C-C motif chemokine 18 (CCL18), Homo sapiens

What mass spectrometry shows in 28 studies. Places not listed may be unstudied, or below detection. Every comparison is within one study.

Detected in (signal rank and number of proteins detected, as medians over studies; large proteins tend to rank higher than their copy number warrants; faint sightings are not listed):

• nucleus pulposus	rank 130 of 830 (1 study)
• NP/inner annulus fibrosus	rank 180 of 990 (1 study)
• inner annulus fibrosus	rank 190 of 970 (1 study)
• aortic valve	rank 400 of 3800 (1 study)
• outer annulus fibrosus	rank 440 of 1500 (1 study)
• intervertebral disc (Homo sapiens with Mycobacterium tuberculosis)	rank 510 of 1400 (1 study)
• intervertebral disc	rank 520 of 1400 (1 study)
• cartilage	rank 360 of 620 (1 study)
• carotid atherosclerotic plaque	rank 1000 of 4400 (1 study)
• surgical drain fluid	rank 690 of 1700 (1 study)
• blood plasma	rank 540 of 1000 (3 studies, 520 to 830)
• sonicate fluid	rank 930 of 2700 (1 study)
• bronchoalveolar lavage fluid	rank 930 of 1900 (2 studies, 720 to 1100)
• drain fluid	rank 890 of 1500 (1 study)
• lung	rank 3100 of 8300 (2 studies, 2500 to 3600)
• thoracic aorta	rank 3300 of 6800 (1 study)
• pleura	rank 3600 of 5500 (1 study)
• anterior lens capsule	rank 3600 of 5500 (1 study)
• pancreatic tumor	rank 4600 of 8200 (2 studies, 4500 to 4700)

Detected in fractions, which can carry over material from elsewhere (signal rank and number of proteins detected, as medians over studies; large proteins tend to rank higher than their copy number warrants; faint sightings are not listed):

• blood plasma, depleted of abundant proteins	rank 240 of 2200 (3 studies, 210 to 610)
• blood plasma, perchloric acid-soluble fraction	rank 180 of 660 (1 study)
• aorta, heparin cation exchange peak	rank 370 of 1900 (1 study)
• lung, insoluble fraction	rank 370 of 1400 (1 study)
• aorta, anion exchange late peak	rank 480 of 1700 (1 study)

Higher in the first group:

• severe calcific aortic stenosis vs non-stenotic controls [aortic valve tissue from human patients]: 2.6x (n=9)
• reconditioning with whole blood vs decellularized [tissue-engineered human veins]: 5.1x (n=15)

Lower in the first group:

• triple-negative breast tumor vs matched adjacent non-tumor tissue [surgically resected breast tissue from patients with triple-negative breast cancer]: 2.3x (n=9)

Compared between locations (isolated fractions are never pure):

• anion exchange late peak vs protein extract [guanidine-HCl extracts of thoracic aortic aneurysm tissue from patients]: 4.4x higher (n=4)
• heparin cation exchange peak vs protein extract [guanidine-HCl extracts of thoracic aortic aneurysm tissue from patients]: 4.5x higher (n=4)